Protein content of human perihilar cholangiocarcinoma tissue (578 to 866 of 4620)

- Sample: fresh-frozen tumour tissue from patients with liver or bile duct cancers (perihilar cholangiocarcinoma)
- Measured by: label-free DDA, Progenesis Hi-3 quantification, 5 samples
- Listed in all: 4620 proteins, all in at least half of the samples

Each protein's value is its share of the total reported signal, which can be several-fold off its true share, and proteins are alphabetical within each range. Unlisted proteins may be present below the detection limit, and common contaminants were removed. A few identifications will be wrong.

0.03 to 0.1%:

| Gene | Protein name |
| --- | --- |
| ALDH3A2 | Aldehyde dehydrogenase family 3 member A2 |
| ANPEP | Aminopeptidase N |
| ANXA11 | Annexin A11 |
| ATP2A3 | Sarcoplasmic/endoplasmic reticulum calcium ATPase 3 |
| ATP2B4 | Plasma membrane calcium-transporting ATPase 4 |
| COPG1 | Coatomer subunit gamma-1 |
| COX6C | Cytochrome c oxidase subunit 6C |
| GPNMB | Transmembrane glycoprotein NMB |
| ITGB2 | Integrin beta-2 |
| NDUFA5 | NADH dehydrogenase [ubiquinone] 1 alpha subcomplex subunit 5 |
| NDUFB4 | NADH dehydrogenase [ubiquinone] 1 beta subcomplex subunit 4 |
| OGN | Mimecan |
| SSBP1 | Single-stranded DNA-binding protein, mitochondrial |
| TAP1 | Antigen peptide transporter 1 |
| TMED4 | Transmembrane emp24 domain-containing protein 4 |

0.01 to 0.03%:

| Symbol | Name |
| --- | --- |
| ABCD3 | ATP-binding cassette sub-family D member 3 |
| ACADM | Medium-chain specific acyl-CoA dehydrogenase, mitochondrial |
| ACAT1 | Acetyl-CoA acetyltransferase, mitochondrial |
| ACOX1 | Peroxisomal acyl-coenzyme A oxidase 1 |
| ACSL1 | Long-chain-fatty-acid--CoA ligase 1 |
| ACSL4 | Long-chain-fatty-acid--CoA ligase 4 |
| ACTR2 | Actin-related protein 2 |
| ADGRE5 | Adhesion G protein-coupled receptor E5 |
| ADH1B | All-trans-retinol dehydrogenase [NAD(+)] ADH1B |
| ADPGK | ADP-dependent glucokinase |
| AFG3L2 | Mitochondrial inner membrane m-AAA protease component AFG3L2 |
| AGK | Acylglycerol kinase, mitochondrial |
| AGPS | Alkyldihydroxyacetonephosphate synthase, peroxisomal |
| ANXA3 | Annexin A3 |
| ANXA7 | Annexin A7 |
| AOC3 | Amine oxidase [copper-containing] 3 |
| AP1B1 | AP-1 complex subunit beta-1 |
| AP2M1 | AP-2 complex subunit mu |
| APCS | Serum amyloid P-component |
| APOA2 | Apolipoprotein A-II |
| APOA4 | Apolipoprotein A-IV |
| APOC1 | Apolipoprotein C-I |
| AQP1 | Aquaporin-1 |
| ARF4 | ADP-ribosylation factor 4 |
| ARPC4 | Actin-related protein 2/3 complex subunit 4 |
| ASS1 | Argininosuccinate synthase |
| ATAD3A | ATPase family AAA domain-containing protein 3A |
| ATAD3B | ATPase family AAA domain-containing protein 3B |
| ATP5ME | ATP synthase F(0) complex subunit e, mitochondrial |
| ATP6V0D1 | V-type proton ATPase subunit d 1 |
| ATP6V1A | V-type proton ATPase catalytic subunit A |
| BANF1 | Barrier-to-autointegration factor |
| BDH1 | D-beta-hydroxybutyrate dehydrogenase, mitochondrial |
| C1QA | Complement C1q subcomponent subunit A |
| C1QC | Complement C1q subcomponent subunit C |
| C4A | Complement C4-A |
| C9 | Complement component C9 |
| CALD1 | Caldesmon |
| CAND1 | Cullin-associated NEDD8-dissociated protein 1 |
| CAPN5 | Calpain-5 |
| CAPZA1 | F-actin-capping protein subunit alpha-1 |
| CAPZA2 | F-actin-capping protein subunit alpha-2 |
| CAPZB | F-actin-capping protein subunit beta |
| CBR1 | Carbonyl reductase [NADPH] 1 |
| CCT2 | T-complex protein 1 subunit beta |
| CCT3 | T-complex protein 1 subunit gamma |
| CCT4 | T-complex protein 1 subunit delta |
| CCT6A | T-complex protein 1 subunit zeta |
| CCT8 | T-complex protein 1 subunit theta |
| CD14 | Monocyte differentiation antigen CD14 |
| CD9 | CD9 antigen |
| CEACAM1 | Cell adhesion molecule CEACAM1 |
| CHCHD3 | MICOS complex subunit MIC19 |
| CHP1 | Calcineurin B homologous protein 1 |
| CIB1 | Calcium and integrin-binding protein 1 |
| CISD2 | CDGSH iron-sulfur domain-containing protein 2 |
| CLPTM1 | Putative lipid scramblase CLPTM1 |
| CNDP2 | Cytosolic non-specific dipeptidase |
| CNN2 | Calponin-2 |
| COL1A1 | Collagen alpha-1(I) chain |
| COL6A2 | Collagen alpha-2(VI) chain |
| COPB2 | Coatomer subunit beta' |
| COPZ1 | Coatomer subunit zeta-1 |
| CORO1C | Coronin-1C |
| CPT2 | Carnitine O-palmitoyltransferase 2, mitochondrial |
| CSTB | Cystatin-B |
| CTSC | Dipeptidyl peptidase 1 |
| CTSE | Cathepsin E |
| CTSG | Cathepsin G |
| CYCS | Cytochrome c |
| DBI | Acyl-CoA-binding protein |
| DCTN2 | Dynactin subunit 2 |
| DCXR | L-xylulose reductase |
| DDX17 | Probable ATP-dependent RNA helicase DDX17 |
| DDX39A | ATP-dependent RNA helicase DDX39A |
| DDX39B | Spliceosome RNA helicase DDX39B |
| DERL1 | Derlin-1 |
| DERL2 | Derlin-2 |
| DNAJA1 | DnaJ homolog subfamily A member 1 |
| DNAJA2 | DnaJ homolog subfamily A member 2 |
| DNAJC10 | DnaJ homolog subfamily C member 10 |
| DPM1 | Dolichol-phosphate mannosyltransferase subunit 1 |
| DPYSL2 | Dihydropyrimidinase-related protein 2 |
| DYNLRB1 | Dynein light chain roadblock-type 1 |
| EBP | 3-beta-hydroxysteroid-Delta(8),Delta(7)-isomerase |
| ECI1 | Enoyl-CoA delta isomerase 1, mitochondrial |
| EEF1D | Elongation factor 1-delta |
| EFEMP1 | EGF-containing fibulin-like extracellular matrix protein 1 |
| EHHADH | Peroxisomal bifunctional enzyme |
| EIF3A | Eukaryotic translation initiation factor 3 subunit A |
| EIF3E | Eukaryotic translation initiation factor 3 subunit E |
| EIF3F | Eukaryotic translation initiation factor 3 subunit F |
| EIF4A3 | Eukaryotic initiation factor 4A-III |
| EIF5A | Eukaryotic translation initiation factor 5A-1 |
| EMC3 | ER membrane protein complex subunit 3 |
| ERLIN1 | Erlin-1 |
| ERLIN2 | Erlin-2 |
| ERO1A | ERO1-like protein alpha |
| ESYT2 | Extended synaptotagmin-2 |
| ETFB | Electron transfer flavoprotein subunit beta |
| EZR | Ezrin |
| F11R | Junctional adhesion molecule A |
| F3 | Tissue factor |
| FABP1 | Fatty acid-binding protein, liver |
| FAM162A | Protein FAM162A |
| FERMT3 | Fermitin family homolog 3 |
| FKBP2 | Peptidyl-prolyl cis-trans isomerase FKBP2 |
| GALNT3 | Polypeptide N-acetylgalactosaminyltransferase 3 |
| GBA1 | Lysosomal acid glucosylceramidase |
| GDI2 | Rab GDP dissociation inhibitor beta |
| GGT1 | Glutathione hydrolase 1 proenzyme |
| GLG1 | Golgi apparatus protein 1 |
| GNAI1 | Guanine nucleotide-binding protein G(i) subunit alpha-1 |
| GNAQ | Guanine nucleotide-binding protein G(q) subunit alpha |
| GOLM1 | Golgi membrane protein 1 |
| GPRC5A | Retinoic acid-induced protein 3 |
| H2AX | Histone H2AX |
| HNRNPF | Heterogeneous nuclear ribonucleoprotein F |
| HNRNPR | Heterogeneous nuclear ribonucleoprotein R |
| HP | Haptoglobin |
| HSD17B10 | 3-hydroxyacyl-CoA dehydrogenase type-2 |
| HSD17B2 | 17-beta-hydroxysteroid dehydrogenase type 2 |
| HSPH1 | Heat shock protein 105 kDa |
| ICAM1 | Intercellular adhesion molecule 1 |
| IGHM | Immunoglobulin heavy constant mu |
| IGKV3-20 | Immunoglobulin kappa variable 3-20 |
| ILF2 | Interleukin enhancer-binding factor 2 |
| ILF3 | Interleukin enhancer-binding factor 3 |
| ITGB5 | Integrin beta-5 |
| ITIH3 | Inter-alpha-trypsin inhibitor heavy chain H3 |
| KDELR1 | ER lumen protein-retaining receptor 1 |
| KDSR | 3-ketodihydrosphingosine reductase |
| KNG1 | Kininogen-1 |
| KPNB1 | Importin subunit beta-1 |
| KRAS | GTPase KRas |
| LAMA3 | Laminin subunit alpha-3 |
| LAMB1 | Laminin subunit beta-1 |
| LAMTOR5 | Ragulator complex protein LAMTOR5 |
| LAP3 | Cytosol aminopeptidase |
| LCP1 | Plastin-2 |
| LEMD2 | LEM domain-containing protein 2 |
| LMF2 | Lipase maturation factor 2 |
| LMNB2 | Lamin-B2 |
| LONP1 | Lon protease homolog, mitochondrial |
| LRP1 | Prolow-density lipoprotein receptor-related protein 1 |
| LRPPRC | Leucine-rich PPR motif-containing protein, mitochondrial |
| LSP1 | Lymphocyte-specific protein 1 |
| MATR3 | Matrin-3 |
| MCAM | Cell surface glycoprotein MUC18 |
| MCCC2 | Methylcrotonoyl-CoA carboxylase beta chain, mitochondrial |
| MDH1 | Malate dehydrogenase, cytoplasmic |
| MGST1 | Microsomal glutathione S-transferase 1 |
| MIX23 | Protein MIX23 |
| MOGS | Mannosyl-oligosaccharide glucosidase |
| MRC2 | C-type mannose receptor 2 |
| MSN | Moesin |
| MT-ATP6 | ATP synthase F(0) complex subunit a |
| MT-ND2 | NADH-ubiquinone oxidoreductase chain 2 |
| MTARC2 | Mitochondrial amidoxime reducing component 2 |
| MUC13 | Mucin-13 |
| MUC5B | Mucin-5B |
| MYADM | Myeloid-associated differentiation marker |
| MYH9 | Myosin-9 |
| NACA | Nascent polypeptide-associated complex subunit alpha, muscle-specific form |
| NAP1L1 | Nucleosome assembly protein 1-like 1 |
| NCLN | BOS complex subunit NCLN |
| NCSTN | Nicastrin |
| NDRG1 | Protein NDRG1 |
| NDUFA13 | NADH dehydrogenase [ubiquinone] 1 alpha subcomplex subunit 13 |
| NDUFA8 | NADH dehydrogenase [ubiquinone] 1 alpha subcomplex subunit 8 |
| NDUFB7 | NADH dehydrogenase [ubiquinone] 1 beta subcomplex subunit 7 |
| NDUFS4 | NADH dehydrogenase [ubiquinone] iron-sulfur protein 4, mitochondrial |
| NDUFS5 | NADH dehydrogenase [ubiquinone] iron-sulfur protein 5 |
| NDUFS7 | NADH dehydrogenase [ubiquinone] iron-sulfur protein 7, mitochondrial |
| NDUFS8 | NADH dehydrogenase [ubiquinone] iron-sulfur protein 8, mitochondrial |
| NID1 | Nidogen-1 |
| NME2 | Nucleoside diphosphate kinase B |
| NME2P1 | Putative nucleoside diphosphate kinase |
| NSDHL | Sterol-4-alpha-carboxylate 3-dehydrogenase, decarboxylating |
| NUCB1 | Nucleobindin-1 |
| NUP93 | Nuclear pore complex protein Nup93 |
| OLFM4 | Olfactomedin-4 |
| PABPC4 | Polyadenylate-binding protein 4 |
| PDLIM1 | PDZ and LIM domain protein 1 |
| PDXK | Pyridoxal kinase |
| PEF1 | Peflin |
| PLXNB2 | Plexin-B2 |
| POLR2E | DNA-directed RNA polymerases I, II, and III subunit RPABC1 |
| PON1 | Serum paraoxonase/arylesterase 1 |
| PPP2R1A | Serine/threonine-protein phosphatase 2A 65 kDa regulatory subunit A alpha isoform |
| PRDX2 | Peroxiredoxin-2 |
| PRKACA | cAMP-dependent protein kinase catalytic subunit alpha |
| PRPF19 | Pre-mRNA-processing factor 19 |
| PRTN3 | Myeloblastin |
| PSMB1 | Proteasome subunit beta type-1 |
| PSMB3 | Proteasome subunit beta type-3 |
| PSME1 | Proteasome activator complex subunit 1 |
| PYGB | Glycogen phosphorylase, brain form |
| RAB3D | Ras-related protein Rab-3D |
| RAB5A | Ras-related protein Rab-5A |
| RAB5B | Ras-related protein Rab-5B |
| RAB8A | Ras-related protein Rab-8A |
| RAC2 | Ras-related C3 botulinum toxin substrate 2 |
| RAN | GTP-binding nuclear protein Ran |
| RAP2A | Ras-related protein Rap-2a |
| RDX | Radixin |
| RNASE3 | Eosinophil cationic protein |
| RPL10 | Large ribosomal subunit protein uL16 |
| RPL18A | Large ribosomal subunit protein eL20 |
| RPL19 | Large ribosomal subunit protein eL19 |
| RPL28 | Large ribosomal subunit protein eL28 |
| RPL30 | Large ribosomal subunit protein eL30 |
| RPL5 | Large ribosomal subunit protein uL18 |
| RPS24 | Small ribosomal subunit protein eS24 |
| RPS9 | Small ribosomal subunit protein uS4 |
| RRAS2 | Ras-related protein R-Ras2 |
| RUVBL1 | RuvB-like 1 |
| RUVBL2 | RuvB-like 2 |
| S100A14 | Protein S100-A14 |
| S100A8 | Protein S100-A8 |
| SACM1L | Phosphatidylinositol-3-phosphatase SAC1 |
| SCAMP3 | Secretory carrier-associated membrane protein 3 |
| SCP2 | Sterol carrier protein 2 |
| SDCBP | Syntenin-1 |
| SDF2L1 | Stromal cell-derived factor 2-like protein 1 |
| SEC11A | Signal peptidase complex catalytic subunit SEC11A |
| SEC13 | Protein SEC13 homolog |
| SEC61G | Protein transport protein Sec61 subunit gamma |
| SERPINA3 | Alpha-1-antichymotrypsin |
| SF3A1 | Splicing factor 3A subunit 1 |
| SH3BGRL3 | SH3 domain-binding glutamic acid-rich-like protein 3 |
| SKP1 | S-phase kinase-associated protein 1 |
| SLC25A20 | Mitochondrial carnitine/acylcarnitine carrier protein |
| SLC3A2 | Amino acid transporter heavy chain SLC3A2 |
| SMDT1 | Essential MCU regulator, mitochondrial |
| SNRPA1 | U2 small nuclear ribonucleoprotein A' |
| SNRPD1 | Small nuclear ribonucleoprotein Sm D1 |
| SPCS3 | Signal peptidase complex subunit 3 |
| SPTLC1 | Serine palmitoyltransferase 1 |
| SQSTM1 | Sequestosome-1 |
| SRP14 | Signal recognition particle 14 kDa protein |
| SRP9 | Signal recognition particle 9 kDa protein |
| SRPRB | Signal recognition particle receptor subunit beta |
| SUB1 | Activated RNA polymerase II transcriptional coactivator p15 |
| SUCLG2 | Succinate--CoA ligase [GDP-forming] subunit beta, mitochondrial |
| SUN2 | SUN domain-containing protein 2 |
| SYNCRIP | Heterogeneous nuclear ribonucleoprotein Q |
| SYNJ2BP | Synaptojanin-2-binding protein |
| TCP1 | T-complex protein 1 subunit alpha |
| TFAM | Transcription factor A, mitochondrial |
| THBS1 | Thrombospondin-1 |
| THEM6 | Protein THEM6 |
| TIMM50 | Mitochondrial import inner membrane translocase subunit TIM50 |
| TKT | Transketolase |
| TM9SF3 | Transmembrane 9 superfamily member 3 |
| TMBIM1 | Protein lifeguard 3 |
| TMED5 | Transmembrane emp24 domain-containing protein 5 |
| TMEM165 | Putative divalent cation/proton antiporter TMEM165 |
| TMEM256 | Transmembrane protein 256 |
| TMEM33 | Transmembrane protein 33 |
| TOMM6 | Mitochondrial import receptor subunit TOM6 homolog |
| TOR1A | Torsin-1A |
| TPM3 | Tropomyosin alpha-3 chain |
| TPSAB1 | Tryptase alpha/beta-1 |
| TRA2B | Transformer-2 protein homolog beta |
| TRAM1 | Translocating chain-associated membrane protein 1 |
| TUBB4B | Tubulin beta-4B chain |
| TXNDC12 | Thioredoxin domain-containing protein 12 |
| TYMP | Thymidine phosphorylase |
| U2AF2 | Splicing factor U2AF 65 kDa subunit |
| UBA1 | Ubiquitin-like modifier-activating enzyme 1 |
| VAMP3 | Vesicle-associated membrane protein 3 |
| VARS1 | Valine--tRNA ligase |
| YBX3 | Y-box-binding protein 3 |